## Polar metabolites in serum of multiparous Simmental dairy cows on day 14 of early lactation, control feed

Blood serum was taken before the morning feeding from early-lactation Simmental cows that had calved more than once. The cows received feed with no additive and were still on a moderate-grain diet of about 40% concentrate, before being switched to a high-grain diet. A commercial targeted kit quantified amino acids, biogenic amines and related polar compounds by liquid chromatography–tandem mass spectrometry.

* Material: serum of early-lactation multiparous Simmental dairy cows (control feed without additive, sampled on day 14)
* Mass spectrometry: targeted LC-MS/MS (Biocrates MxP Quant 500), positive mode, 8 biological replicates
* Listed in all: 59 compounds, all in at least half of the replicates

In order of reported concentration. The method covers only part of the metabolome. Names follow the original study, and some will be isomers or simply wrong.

Glycine; Glutamine; Alanine; Valine; Serine; Creatinine; Threonine; Leucine; Isoleucine; Proline; Lysine; Citrulline; Arginine; Asparagine; Phenylalanine; Tryptophan; Cysteine; Tyrosine; Taurine; Glutamic acid; Histidine; Ornithine; Methionine; Betaine; TMAO.
Phenylacetylglutamine; Cystine; Homocysteine; beta-Alanine; Aspartic acid; trans-4-Hydroxyproline; Carnosine; 4-Hydroxyproline; Kynurenine; 3-Methylhistidine; 1-Methylhistidine; 2-Aminobutyric acid; Choline; Serotonin; Sarcosine; 2-Aminoadipic acid; 5-Aminovaleric acid; Homoarginine; Methionine sulfoxide; Prolinebetaine; SDMA; ADMA; Anserine; Spermine; Histamine.
DOPA; Spermidine; Indole-3-propionic acid; Indole-3-acetic acid; GABA; Putrescine; Cortisone; Cortisol; Tryptophan betaine.

Glycine, glutamine, alanine and valine lead the list, as expected for circulating free amino acids. Creatinine ranks high, reflecting muscle turnover. Choline-derived TMAO and the plant-derived osmolyte proline betaine are detectable, and both probably come partly from the feed and rumen fermentation.